## EIF4B2 (Eukaryotic translation initiation factor 4B2) in Arabidopsis thaliana

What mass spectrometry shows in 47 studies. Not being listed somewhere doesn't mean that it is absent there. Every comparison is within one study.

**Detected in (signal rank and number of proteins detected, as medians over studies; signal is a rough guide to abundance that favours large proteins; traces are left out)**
- leaf epidermis (Arabidopsis thaliana with Fusarium graminearum)	no. 650 of 3600 (1 study)
- leaf epidermis	no. 790 of 3700 (1 study)
- seed	no. 1700 of 7800 (1 study)
- leaf	no. 1100 of 3100 (6 studies, 530 to 1700)
- cell suspension culture	no. 1300 of 4800 (1 study)
- cultured cells	no. 1400 of 5100 (2 studies, 890 to 1900)
- root	no. 1800 of 7600 (3 studies, 1700 to 2300)
- mature pollen	no. 1400 of 3700 (1 study)
- seedling	no. 1500 of 4200 (16 studies, middle half 1400 to 2000)
- dry seed	no. 1400 of 2800 (1 study)
- shoot	no. 1900 of 4100 (2 studies, 1600 to 2300)
- whole plant	no. 2200 of 4600 (5 studies, 840 to 2700)
- rosette	no. 2200 of 3800 (3 studies, 1700 to 2500)

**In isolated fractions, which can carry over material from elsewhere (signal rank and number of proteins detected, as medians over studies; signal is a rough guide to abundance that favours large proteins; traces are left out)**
- seed, polysomes	no. 1200 of 5300 (1 study)
- chloroplasts	no. 1000 of 3700 (1 study)
- seed, monosomes	no. 1400 of 6300 (1 study)

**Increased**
- phosphate vs phosphite, in Arabidopsis thaliana suspension cell cultures: 1.7x (n=4)
- pNHP1 line vs wild type, in leaves of 28-day-old Arabidopsis thaliana plants: 1.6x (n=3)
- pNHP2 line vs wild type, in leaves of 28-day-old Arabidopsis thaliana plants: 1.8x (n=3)
- Cvi-0 vs Col-0, imbibed seeds, polysomal fraction, in seeds of Arabidopsis thaliana accession Cvi-0 vs seeds of Arabidopsis thaliana accession Col-0: 2.8x (n=3)
- 150 mM NaCl for 2 days vs untreated, in Col-0, in seedlings of Arabidopsis thaliana Col-0: 2.7x (n=3)

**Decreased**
- cold (5 °C, 7 days) in the dark vs 20 °C at standard light, both with dexamethasone, in leaves of hydroponically grown Arabidopsis thaliana plants carrying dexamethasone-inducible HvCKX2 (DEX:CKX): 5.2x
- cold (5 °C, 7 days) at low light vs 20 °C at standard light, both with dexamethasone, in leaves of hydroponically grown Arabidopsis thaliana plants carrying dexamethasone-inducible Agrobacterium ipt (DEX:IPT): 2.2x
- imbibed (48 h) vs freshly harvested seeds, polysomal fraction, in seeds of Arabidopsis thaliana accession Col-0: 5.5x (n=3)
- carbon starvation vs control with carbon, in Arabidopsis thaliana Col-0 plants: 3.3x (n=4)
- nitrogen starvation vs control with nitrogen, in Arabidopsis thaliana Col-0 plants: 3.2x (n=4)
- carbon starvation vs control with carbon, in atg5 knockout, in Arabidopsis thaliana plants: 3.5x (n=4)
- carbon starvation vs control with carbon, in atg7 knockout, in Arabidopsis thaliana plants: 4.1x (n=4); this study has 2 more such comparisons

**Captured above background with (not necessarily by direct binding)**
- UV crosslinked vs non-crosslinked oligo(dT) capture, in oligo(dT) RNA interactome capture pull-downs from leaves of mature Arabidopsis thaliana Col-0 plants: 19x (n=4)
- BIN2-YFP-TurboID vs YFP-YFP-TurboID proximity labeling, in transgenic Arabidopsis thaliana seedlings expressing TurboID fusions, grown 16 days on 14N or 15N medium: 6x (n=2)
- GFP-AGO1 pull-down vs Col-0 (no GFP) control pull-down, both after 1 h at 37°C, in anti-GFP pull-downs from Arabidopsis thaliana seedlings: 36x (n=4)
- PININ-TurboID vs TurboID-YFP control, in streptavidin pull-downs from 10-day-old Arabidopsis thaliana seedlings: 3x (n=3)